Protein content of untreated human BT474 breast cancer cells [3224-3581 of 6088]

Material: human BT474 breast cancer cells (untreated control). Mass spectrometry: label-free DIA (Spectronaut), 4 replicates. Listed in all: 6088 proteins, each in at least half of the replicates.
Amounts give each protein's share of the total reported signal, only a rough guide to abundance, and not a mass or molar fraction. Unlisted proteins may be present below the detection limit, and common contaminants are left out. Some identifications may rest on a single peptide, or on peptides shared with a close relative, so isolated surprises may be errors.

Inositol 1,4,5-trisphosphate-gated calcium channel ITPR3 (ITPR3): 29 ppm; GTP-binding protein 1 (GTPBP1): 29 ppm; Ragulator complex protein LAMTOR5 (LAMTOR5): 29 ppm; Zinc finger transcription factor Trps1 (TRPS1): 29 ppm; Nucleolar transcription factor 1 (UBTF): 29 ppm; Ubiquitin carboxyl-terminal hydrolase 22 (USP22): 29 ppm; RNA-binding protein 28 (RBM28): 29 ppm; tRNA (guanine(26)-N(2))-dimethyltransferase (TRMT1): 29 ppm; Phosphatidylinositol-3,5-bisphosphate 3-phosphatase MTMR2 (MTMR2): 29 ppm; Rab3 GTPase-activating protein catalytic subunit (RAB3GAP1): 29 ppm; Ganglioside-induced differentiation-associated protein 2 (GDAP2): 29 ppm; TNF receptor-associated factor 6 (TRAF6): 29 ppm; Protein strawberry notch homolog 2 (SBNO2): 29 ppm; RNA-binding protein 6 (RBM6): 29 ppm; BAR/IMD domain-containing adapter protein 2-like 1 (BAIAP2L1): 29 ppm; Gamma-tubulin complex component 2 (TUBGCP2): 29 ppm; Single-stranded DNA-binding protein 3 (SSBP3): 29 ppm; GA-binding protein alpha chain (GABPA): 29 ppm; Ran-binding protein 9 (RANBP9): 29 ppm; DNA-directed RNA polymerase III subunit RPC1 (POLR3A): 29 ppm; Small ribosomal subunit protein mS33 (MRPS33): 29 ppm; Leucine-rich repeat and WD repeat-containing protein 1 (LRWD1): 28 ppm; A-kinase anchor protein 9 (AKAP9): 28 ppm; Ankyrin repeat and EF-hand domain-containing protein 1 (ANKEF1): 28 ppm; Syntaxin-18 (STX18): 28 ppm; COMM domain-containing protein 6 (COMMD6): 28 ppm; Axin interactor, dorsalization-associated protein (AIDA): 28 ppm; Rho GTPase-activating protein 32 (ARHGAP32): 28 ppm; DDB1- and CUL4-associated factor 1 (DCAF1): 28 ppm; DNA-directed RNA polymerase I subunit RPA1 (POLR1A): 28 ppm.
Tetratricopeptide repeat protein 5 (TTC5): 28 ppm; PAX3- and PAX7-binding protein 1 (PAXBP1): 28 ppm; SH2/SH3 adapter protein NCK1 (NCK1): 28 ppm; Small ribosomal subunit protein uS15m (MRPS15): 28 ppm; Coiled-coil domain-containing protein 86 (CCDC86): 28 ppm; Ras-related protein Rap-1b (RAP1B): 28 ppm; Chromatin accessibility complex protein 1 (CHRAC1): 28 ppm; Vesicle-associated membrane protein 8 (VAMP8): 28 ppm; FAST kinase domain-containing protein 2, mitochondrial (FASTKD2): 28 ppm; Transmembrane glycoprotein NMB (GPNMB): 28 ppm; TBC1 domain family member 17 (TBC1D17): 28 ppm; Beta-mannosidase (MANBA): 28 ppm; WD repeat-containing protein 44 (WDR44): 28 ppm; Heat shock protein beta-8 (HSPB8): 28 ppm; Homogentisate 1,2-dioxygenase (HGD): 28 ppm; Trafficking protein particle complex subunit 13 (TRAPPC13): 28 ppm; Peroxisomal biogenesis factor 19 (PEX19): 28 ppm; Telomere length regulation protein TEL2 homolog (TELO2): 28 ppm; Protein SSXT (SS18): 28 ppm; Bifunctional peptidase and (3S)-lysyl hydroxylase JMJD7 (JMJD7): 28 ppm; Serine/threonine-protein kinase 26 (STK26): 28 ppm; DNA polymerase delta subunit 4 (POLD4): 28 ppm; Cation-independent mannose-6-phosphate receptor (IGF2R): 28 ppm; ATP-dependent RNA helicase DDX19B (DDX19B): 28 ppm; Asparaginyl-tRNA synthetase (NARS2): 28 ppm; ADP-ribosylation factor-binding protein GGA1 (GGA1): 27 ppm; Integrator complex subunit 5 (INTS5): 27 ppm; Deubiquitinase OTUD6B (OTUD6B): 27 ppm; Trafficking protein particle complex subunit 12 (TRAPPC12): 27 ppm; UBX domain-containing protein 4 (UBXN4): 27 ppm.
Cancer-related nucleoside-triphosphatase (NTPCR): 27 ppm; Dual specificity protein kinase TTK (TTK): 27 ppm; 4'-phosphopantetheine phosphatase (PANK4): 27 ppm; Plexin-B2 (PLXNB2): 27 ppm; Nondiscriminating glutamyl-tRNA synthetase EARS2, mitochondrial (EARS2): 27 ppm; Peptidyl-tRNA hydrolase (PTRH1): 27 ppm; Proline dehydrogenase 1, mitochondrial (PRODH): 27 ppm; tRNA (adenine(58)-N(1))-methyltransferase catalytic subunit TRMT61A (TRMT61A): 27 ppm; Exocyst complex component 8 (EXOC8): 27 ppm; SOSS complex subunit B1 (NABP2): 27 ppm; Adhesion G-protein coupled receptor V1 (ADGRV1): 27 ppm; Sorting nexin-15 (SNX15): 27 ppm; WD repeat-containing protein 18 (WDR18): 27 ppm; Ephrin type-B receptor 3 (EPHB3): 27 ppm; Wings apart-like protein homolog (WAPL): 27 ppm; Nucleobindin-2 (NUCB2): 27 ppm; Syntaxin-3 (STX3): 27 ppm; WASH complex subunit 2A (WASHC2A): 27 ppm; Integrator complex subunit 14 (INTS14): 27 ppm; Cell division cycle protein 23 homolog (CDC23): 27 ppm; DNA topoisomerase 3-alpha (TOP3A): 27 ppm; Occludin (OCLN): 27 ppm; Charged multivesicular body protein 2b (CHMP2B): 27 ppm; Nonsense-mediated mRNA decay factor SMG5 (SMG5): 27 ppm; Integrator complex assembly factor WDR73 (WDR73): 27 ppm; Signal transducer and activator of transcription 5B (STAT5B): 27 ppm; Acidic leucine-rich nuclear phosphoprotein 32 family member E (ANP32E): 27 ppm; tRNA-dihydrouridine(20) synthase [NAD(P)+]-like (DUS2): 27 ppm; Amino acid transporter heavy chain SLC3A2 (SLC3A2): 27 ppm; Signal recognition particle receptor subunit alpha (SRPRA): 27 ppm.
Ribosomal protein S6 kinase alpha-1 (RPS6KA1): 27 ppm; Sphingomyelin phosphodiesterase 4 (SMPD4): 27 ppm; Charged multivesicular body protein 4c (CHMP4C): 27 ppm; Transmembrane emp24 domain-containing protein 2 (TMED2): 27 ppm; RNA polymerase-associated protein LEO1 (LEO1): 27 ppm; COP9 signalosome complex subunit 7b (COPS7B): 27 ppm; Protein FMC1 homolog (FMC1): 27 ppm; Ubiquitin thioesterase otulin (OTULIN): 27 ppm; Iron-sulfur cluster assembly enzyme ISCU (ISCU): 27 ppm; Heat shock factor protein 1 (HSF1): 27 ppm; Bromodomain-containing protein 8 (BRD8): 27 ppm; E3 ubiquitin-protein ligase ZFP91 (ZFP91): 27 ppm; Zinc finger TRAF-type-containing protein 1 (ZFTRAF1): 27 ppm; RRP15-like protein (RRP15): 27 ppm; Nucleosome-remodeling factor subunit BPTF (BPTF): 27 ppm; Tyrosyl-DNA phosphodiesterase 1 (TDP1): 27 ppm; N-acylethanolamine-hydrolyzing acid amidase (NAAA): 27 ppm; Ras-related protein Rab-12 (RAB12): 27 ppm; Small ribosomal subunit protein uS3m (MRPS24): 27 ppm; DDRGK domain-containing protein 1 (DDRGK1): 27 ppm; Protein-glucosylgalactosylhydroxylysine glucosidase (PGGHG): 27 ppm; Coiled-coil domain-containing protein 97 (CCDC97): 27 ppm; Dedicator of cytokinesis protein 7 (DOCK7): 27 ppm; Spliceosome-associated protein CWC27 homolog (CWC27): 27 ppm; Proliferation marker protein Ki-67 (MKI67): 27 ppm; Nipped-B-like protein (NIPBL): 27 ppm; RNA binding protein fox-1 homolog 2 (RBFOX2/RBFOX1): 26 ppm; CUE domain-containing protein 1 (CUEDC1): 26 ppm; Prenylcysteine oxidase 1 (PCYOX1): 26 ppm; DNA mismatch repair protein Mlh1 (MLH1): 26 ppm.
Growth factor receptor-bound protein 10 (GRB10): 26 ppm; Glutamyl-tRNA(Gln) amidotransferase subunit A, mitochondrial (QRSL1): 26 ppm; Transmembrane protein 205 (TMEM205): 26 ppm; Histone acetyltransferase p300 (EP300): 26 ppm; TSC22 domain family protein 2 (TSC22D2): 26 ppm; Striatin-4 (STRN4): 26 ppm; Tyrosine-protein kinase BAZ1B (BAZ1B): 26 ppm; Zinc finger C3HC-type protein 1 (ZC3HC1): 26 ppm; Tetratricopeptide repeat protein 27 (TTC27): 26 ppm; E3 ubiquitin-protein ligase UBR3 (UBR3): 26 ppm; Zinc finger HIT domain-containing protein 2 (ZNHIT2): 26 ppm; Tumor protein p53-inducible protein 11 (TP53I11): 26 ppm; Small kinetochore-associated protein (KNSTRN): 26 ppm; Argininosuccinate synthase (ASS1): 26 ppm; COMM domain-containing protein 9 (COMMD9): 26 ppm; General transcription and DNA repair factor IIH helicase subunit XPD (ERCC2): 26 ppm; Myeloid leukemia factor 2 (MLF2): 26 ppm; NF-kappa-B inhibitor beta (NFKBIB): 26 ppm; GTPase HRas (HRAS): 26 ppm; 18S rRNA (guanine-N(7))-methyltransferase (BUD23): 26 ppm; GTP:AMP phosphotransferase AK3, mitochondrial (AK3): 26 ppm; Nuclear receptor coactivator 6 (NCOA6): 26 ppm; Copper homeostasis protein cutC homolog (CUTC): 26 ppm; Transcription factor A, mitochondrial (TFAM): 26 ppm; Cytoplasmic tRNA 2-thiolation protein 2 (CTU2): 26 ppm; Kinetochore protein Nuf2 (NUF2): 26 ppm; E3 ubiquitin-protein ligase TRIM33 (TRIM33): 26 ppm; Biogenesis of lysosome-related organelles complex 1 subunit 1 (BLOC1S1): 26 ppm; N-lysine methyltransferase SETD6 (SETD6): 26 ppm; Pro-cathepsin H (CTSH): 26 ppm.
Synaptosomal-associated protein 29 (SNAP29): 26 ppm; COMM domain-containing protein 8 (COMMD8): 26 ppm; Maestro heat-like repeat-containing protein family member 1 (MROH1): 26 ppm; Probable ATP-dependent RNA helicase DDX52 (DDX52): 26 ppm; Large ribosomal subunit protein uL14m (MRPL14): 26 ppm; Cerebellar degeneration-related protein 2-like (CDR2L): 26 ppm; RNA exonuclease 4 (REXO4): 26 ppm; Golgin subfamily A member 4 (GOLGA4): 26 ppm; PIH1 domain-containing protein 1 (PIH1D1): 26 ppm; NBAS subunit of NRZ tethering complex (NBAS): 26 ppm; PCNA-associated factor (PCLAF): 26 ppm; NF-kappa-B inhibitor alpha (NFKBIA): 26 ppm; Anaphase-promoting complex subunit 4 (ANAPC4): 26 ppm; Transmembrane 9 superfamily member 3 (TM9SF3): 26 ppm; Centromere-associated protein E (CENPE): 26 ppm; Zinc finger CCCH domain-containing protein 15 (ZC3H15): 26 ppm; M-phase inducer phosphatase 2 (CDC25B): 26 ppm; Serine/threonine-protein kinase Chk2 (CHEK2): 26 ppm; Cytoplasmic protein NCK2 (NCK2): 26 ppm; Mediator of RNA polymerase II transcription subunit 16 (MED16): 26 ppm; Complex I assembly factor ACAD9, mitochondrial (ACAD9): 26 ppm; Bromodomain-containing protein 3 (BRD3): 26 ppm; TOX high mobility group box family member 3 (TOX3): 26 ppm; ADP-ribosylation factor-like protein 6-interacting protein 4 (ARL6IP4): 26 ppm; Importin-11 (IPO11): 26 ppm; Phosphorylase b kinase regulatory subunit beta (PHKB): 26 ppm; Fas apoptotic inhibitory molecule 1 (FAIM): 26 ppm; Intersectin-2 (ITSN2): 26 ppm; Actin-histidine N-methyltransferase (SETD3): 26 ppm; Prolyl 4-hydroxylase subunit alpha-1 (P4HA1): 26 ppm.
Alpha-adducin (ADD1): 26 ppm; Transmembrane emp24 domain-containing protein 5 (TMED5): 26 ppm; 2-amino-3-ketobutyrate coenzyme A ligase, mitochondrial (GCAT): 25 ppm; RNA-binding protein 4 (RBM4): 25 ppm; Uridine-cytidine kinase-like 1 (UCKL1): 25 ppm; Mannosyl-oligosaccharide glucosidase (MOGS): 25 ppm; Rab5 GDP/GTP exchange factor (RABGEF1): 25 ppm; Alpha- and gamma-adaptin-binding protein p34 (AAGAB): 25 ppm; Nitric oxide synthase-interacting protein (NOSIP): 25 ppm; NADH-ubiquinone oxidoreductase 75 kDa subunit, mitochondrial (NDUFS1): 25 ppm; Mediator of RNA polymerase II transcription subunit 14 (MED14): 25 ppm; 60S ribosome subunit biogenesis protein NIP7 homolog (NIP7): 25 ppm; Beta-arrestin-2 (ARRB2): 25 ppm; Armadillo repeat-containing protein 1 (ARMC1): 25 ppm; RNA-binding protein 34 (RBM34): 25 ppm; ATP-dependent RNA helicase DDX24 (DDX24): 25 ppm; Lysosomal phospholipase A and acyltransferase (PLA2G15): 25 ppm; SUZ RNA-binding domain-containing (SZRD1): 25 ppm; Ubiquitin carboxyl-terminal hydrolase 34 (USP34): 25 ppm; Protein farnesyltransferase subunit beta (FNTB): 25 ppm; Adaptin ear-binding coat-associated protein 1 (NECAP1): 25 ppm; E3 ubiquitin-protein ligase ZNF598 (ZNF598): 25 ppm; Amyloid-beta A4 precursor protein-binding family A member 2 (APBA2): 25 ppm; Oxysterol-binding protein-related protein 10 (OSBPL10): 25 ppm; ADP/ATP translocase 2 (SLC25A5): 25 ppm; NAD(P)H oxidoreductase RTN4IP1, mitochondrial (RTN4IP1): 25 ppm; 2-hydroxyacyl-CoA lyase 2 (ILVBL): 25 ppm; Nucleoside diphosphate kinase, mitochondrial (NME4): 25 ppm; Secernin-2 (SCRN2): 25 ppm; Anaphase-promoting complex subunit 2 (ANAPC2): 25 ppm.
Chromodomain-helicase-DNA-binding protein 8 (CHD8): 25 ppm; Serine/threonine-protein kinase 25 (STK25): 25 ppm; Selenocysteine-specific elongation factor (EEFSEC): 25 ppm; SH3 and multiple ankyrin repeat domains protein 2 (SHANK2): 25 ppm; Eukaryotic elongation factor 2 kinase (EEF2K): 25 ppm; Diacylglycerol kinase zeta (DGKZ): 25 ppm; Protein NDRG3 (NDRG3): 25 ppm; PRKCA-binding protein (PICK1): 25 ppm; Phenazine biosynthesis-like domain-containing protein (PBLD): 25 ppm; Testis-expressed protein 264 (TEX264): 25 ppm; Gem-associated protein 4 (GEMIN4): 25 ppm; Alpha-galactosidase A (GLA): 25 ppm; Large ribosomal subunit protein mL40 (MRPL40): 25 ppm; Bromodomain and WD repeat-containing protein 1 (BRWD1): 25 ppm; Protein smoothened (SMO): 25 ppm; Phagosome assembly factor 1 (PHAF1): 25 ppm; Chronophin (PDXP): 25 ppm; Mdm2-binding protein (MTBP): 25 ppm; Centrin-2 (CETN2): 25 ppm; Sulfotransferase 1A1 (SULT1A1): 25 ppm; POZ-, AT hook-, and zinc finger-containing protein 1 (PATZ1): 24 ppm; DNA replication complex GINS protein PSF2 (GINS2): 24 ppm; Lysophosphatidylcholine acyltransferase 1 (LPCAT1): 24 ppm; Trinucleotide repeat-containing gene 6A protein (TNRC6A): 24 ppm; Transcriptional repressor protein YY1 (YY1): 24 ppm; Mortality factor 4-like protein 2 (MORF4L2): 24 ppm; Oxysterol-binding protein-related protein 2 (OSBPL2): 24 ppm; Serine/threonine-protein phosphatase 6 regulatory ankyrin repeat subunit C (ANKRD52): 24 ppm; ATP-dependent DNA helicase DDX31 (DDX31): 24 ppm; Zinc finger protein 330 (ZNF330): 24 ppm.
Protein LSM14 homolog B (LSM14B): 24 ppm; SHC-transforming protein 1 (SHC1): 24 ppm; BRCA2-interacting transcriptional repressor EMSY (EMSY): 24 ppm; Nuclear factor NF-kappa-B p105 subunit (NFKB1): 24 ppm; Serine/threonine-protein kinase D2 (PRKD2): 24 ppm; Large ribosomal subunit protein mL64 (GADD45GIP1): 24 ppm; N-alpha-acetyltransferase 30 (NAA30): 24 ppm; Pre-mRNA-processing factor 39 (PRPF39): 24 ppm; Thyroid receptor-interacting protein 6 (TRIP6): 24 ppm; Ribose-5-phosphate isomerase (RPIA): 24 ppm; Thiol S-methyltransferase TMT1A (TMT1A): 24 ppm; Phosducin-like protein (PDCL): 24 ppm; Nucleoside diphosphate kinase 3 (NME3): 24 ppm; Ribosomal oxygenase 2 (RIOX2): 24 ppm; Exopolyphosphatase PRUNE1 (PRUNE1): 24 ppm; Ubiquitin carboxyl-terminal hydrolase 40 (USP40): 24 ppm; Endosome/lysosome-associated apoptosis and autophagy regulator 1 (ELAPOR1): 24 ppm; Ataxin-2 (ATXN2): 24 ppm; Cell division cycle protein 27 homolog (CDC27): 24 ppm; NTF2-related export protein 1 (NXT1): 24 ppm; N-alpha-acetyltransferase 35, NatC auxiliary subunit (NAA35): 24 ppm; Baculoviral IAP repeat-containing protein 2 (BIRC2): 24 ppm; Fibroblast growth factor 16 (FGF16): 24 ppm; Maturin (MTURN): 24 ppm; Surfeit locus protein 2 (SURF2): 24 ppm; Leucine-rich repeat-containing protein 20 (LRRC20): 24 ppm; Ubiquitin conjugation factor E4 A (UBE4A): 24 ppm; Insulin-like growth factor 2 (IGF2): 24 ppm; Retinol-binding protein 1 (RBP1): 24 ppm; CYFIP-related Rac1 interactor B (CYRIB): 24 ppm.
Dihydropyrimidinase-related protein 2 (DPYSL2): 24 ppm; WD repeat-containing protein 11 (WDR11): 24 ppm; RalBP1-associated Eps domain-containing protein 1 (REPS1): 24 ppm; Adrenodoxin, mitochondrial (FDX1): 24 ppm; Syntaxin-12 (STX12): 24 ppm; RING-box protein 2 (RNF7): 24 ppm; Interferon regulatory factor 6 (IRF6): 24 ppm; DnaJ homolog subfamily A member 4 (DNAJA4): 24 ppm; Serine/threonine-protein phosphatase 2A 65 kDa regulatory subunit A beta isoform (PPP2R1B): 24 ppm; Small ribosomal subunit protein mS25 (MRPS25): 24 ppm; Katanin p60 ATPase-containing subunit A1 (KATNA1): 24 ppm; Sorting nexin-8 (SNX8): 24 ppm; Cullin-7 (CUL7): 24 ppm; InaD-like protein (PATJ): 24 ppm; Histone deacetylase complex subunit SAP130 (SAP130): 24 ppm; Cytochrome c oxidase assembly factor 7 (COA7): 24 ppm; tRNA (adenine(58)-N(1))-methyltransferase non-catalytic subunit TRM6 (TRMT6): 24 ppm; RNA polymerase II-associated protein 1 (RPAP1): 24 ppm; Nischarin (NISCH): 24 ppm; Gamma-tubulin complex component 3 (TUBGCP3): 24 ppm; Protein NDRG2 (NDRG2): 24 ppm; Phospholipase A-2-activating protein (PLAA): 24 ppm; Chromosome alignment-maintaining phosphoprotein 1 (CHAMP1): 24 ppm; NADH dehydrogenase [ubiquinone] 1 alpha subcomplex subunit 8 (NDUFA8): 23 ppm; Zinc finger protein 696 (ZNF696): 23 ppm; Ras-related GTP-binding protein C (RRAGC): 23 ppm; Protein SDA1 homolog (SDAD1): 23 ppm; Acyl-coenzyme A thioesterase 8 (ACOT8): 23 ppm; Peptidylprolyl isomerase domain and WD repeat-containing protein 1 (PPWD1): 23 ppm; Microsomal glutathione S-transferase 2 (MGST2): 23 ppm.
Dehydrogenase/reductase SDR family member 7 (DHRS7): 23 ppm; Mitotic-spindle organizing protein 1 (MZT1): 23 ppm; Ribosome biogenesis protein BRX1 homolog (BRIX1): 23 ppm; DNA-directed RNA polymerase I subunit RPA34 (POLR1G): 23 ppm; Espin (ESPN): 23 ppm; 3-oxoacyl-[acyl-carrier-protein] synthase, mitochondrial (OXSM): 23 ppm; Ral guanine nucleotide dissociation stimulator-like 2 (RGL2): 23 ppm; Zinc finger CCCH-type with G patch domain-containing protein (ZGPAT): 23 ppm; Cytochrome c oxidase assembly factor 4 homolog, mitochondrial (COA4): 23 ppm; Mitogen-activated protein kinase 8 (MAPK8): 23 ppm; E3 ubiquitin-protein ligase HECTD3 (HECTD3): 23 ppm; Ras-related GTP-binding protein A (RRAGA): 23 ppm; DET1- and DDB1-associated protein 1 (DDA1): 23 ppm; DNL-type zinc finger protein (DNLZ): 23 ppm; Ornithine aminotransferase, mitochondrial (OAT): 23 ppm; GTP cyclohydrolase 1 feedback regulatory protein (GCHFR): 23 ppm; Oxysterol-binding protein-related protein 1 (OSBPL1A): 23 ppm; Talin-2 (TLN2): 23 ppm; Bromodomain adjacent to zinc finger domain protein 1A (BAZ1A): 23 ppm; Targeting protein for Xklp2 (TPX2): 23 ppm; Epidermal growth factor receptor kinase substrate 8 (EPS8): 23 ppm; Probable ATP-dependent RNA helicase DDX20 (DDX20): 23 ppm; Cell adhesion molecule CEACAM6 (CEACAM6): 23 ppm; Receptor-interacting serine/threonine-protein kinase 1 (RIPK1): 23 ppm; COMM domain-containing protein 4 (COMMD4): 23 ppm; SWI/SNF-related matrix-associated actin-dependent regulator of chromatin subfamily A containing DEAD/H box 1 (SMARCAD1): 23 ppm; Putative RNA-binding protein 15B (RBM15B): 23 ppm; Vesicle-associated membrane protein 2 (VAMP2): 23 ppm; Centrosomal protein of 76 kDa (CEP76): 23 ppm; Vacuolar protein sorting-associated protein 41 homolog (VPS41): 23 ppm.
AP-3 complex subunit sigma-2 (AP3S2): 23 ppm; Uridine diphosphate glucose pyrophosphatase NUDT14 (NUDT14): 23 ppm; Anaphase-promoting complex subunit 13 (ANAPC13): 23 ppm; Cell cycle checkpoint control protein RAD9A (RAD9A): 23 ppm; Zinc finger protein 512B (ZNF512B): 23 ppm; BCAS3 microtubule associated cell migration factor (BCAS3): 23 ppm; ATP-dependent DNA/RNA helicase DHX36 (DHX36): 23 ppm; RNA demethylase ALKBH5 (ALKBH5): 23 ppm; Ras GTPase-activating protein 1 (RASA1): 23 ppm; TBC1 domain family member 5 (TBC1D5): 23 ppm; Bcl-2-like protein 1 (BCL2L1): 23 ppm; Microsomal glutathione S-transferase 1 (MGST1): 23 ppm; Mediator of RNA polymerase II transcription subunit 25 (MED25): 23 ppm; Ribonuclease P protein subunit p20 (POP7): 23 ppm; BRCA1-associated protein (BRAP): 23 ppm; PH-interacting protein (PHIP): 22 ppm; Small ribosomal subunit protein uS12m (MRPS12): 22 ppm; Kelch domain-containing protein 4 (KLHDC4): 22 ppm; Cysteine-rich PDZ-binding protein (CRIPT): 22 ppm; RAB11-binding protein RELCH (RELCH): 22 ppm; Islet cell autoantigen 1 (ICA1): 22 ppm; Fucose-1-phosphate guanylyltransferase (FPGT): 22 ppm; Coiled-coil domain-containing protein 18 (CCDC18): 22 ppm; Cyclin-L1 (CCNL1): 22 ppm; E3 ubiquitin-protein ligase UBR2 (UBR2): 22 ppm; Microtubule nucleation factor SSNA1 (SSNA1): 22 ppm; Ankyrin repeat and SAM domain-containing protein 1A (ANKS1A): 22 ppm; Proline-rich protein 15 (PRR15): 22 ppm.